== Costars family protein (Os03g0690000) in Oryza sativa [Q6AVK1] ==

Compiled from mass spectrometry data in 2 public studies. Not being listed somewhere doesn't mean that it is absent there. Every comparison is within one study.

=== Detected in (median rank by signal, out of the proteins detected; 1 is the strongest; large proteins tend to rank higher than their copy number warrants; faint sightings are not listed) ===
  shoot; rank 2600 of 4300 (1 study)
  shoot (Oryza sativa with Rhizoctonia solani); rank 2700 of 4300 (1 study)
  leaf; rank 4400 of 7500 (1 study)